## GID8 (Protein GID8 homolog), Arabidopsis thaliana

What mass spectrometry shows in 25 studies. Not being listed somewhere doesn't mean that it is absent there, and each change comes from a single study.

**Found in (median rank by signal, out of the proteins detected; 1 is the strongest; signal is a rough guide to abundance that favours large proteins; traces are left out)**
cell suspension culture: rank 1300 of 4800 (1 study)
cultured cells: rank 1200 of 3500 (3 studies, 870 to 3600)
shoot: rank 1600 of 5200 (2 studies, 940 to 2200)
seedling: rank 2300 of 5000 (10 studies, middle half 1600 to 2800)
leaf: rank 1800 of 3000 (3 studies, 1200 to 2000)
root: rank 2800 of 6200 (2 studies, 2000 to 3500)
mature pollen: rank 2200 of 3700 (1 study)
whole plant: rank 2500 of 4300 (3 studies, 2100 to 2500)
seed: rank 5400 of 7800 (1 study)

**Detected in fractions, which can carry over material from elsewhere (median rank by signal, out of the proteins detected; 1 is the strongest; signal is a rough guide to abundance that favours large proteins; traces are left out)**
cell suspension culture, soluble fraction: rank 1000 of 6000 (1 study)

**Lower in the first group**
seeds of Arabidopsis thaliana accession Cvi-0 vs seeds of Arabidopsis thaliana accession Col-0; Cvi-0 vs Col-0, imbibed seeds, monosomal fraction: 2.4-fold (n=3)